KLC1 protein (KLC1) in Bos taurus [A6H7H2]

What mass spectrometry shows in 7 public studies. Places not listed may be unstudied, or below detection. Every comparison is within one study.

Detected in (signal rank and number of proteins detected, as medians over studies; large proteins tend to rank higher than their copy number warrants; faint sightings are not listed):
• arcuate nucleus | rank 380 of 4300 (1 study)
• testis | rank 1100 of 4400 (1 study)
• granulosa cells | rank 1100 of 4100 (1 study)
• myoblasts | rank 1400 of 4800 (1 study)
• MDBK cells | rank 1700 of 3100 (1 study)
• MDBK cells (Bos taurus with Caprine alphaherpesvirus 1) | rank 1700 of 3100 (1 study)
• anterior pituitary | rank 2100 of 3800 (1 study)
• kidney | rank 3000 of 5200 (1 study)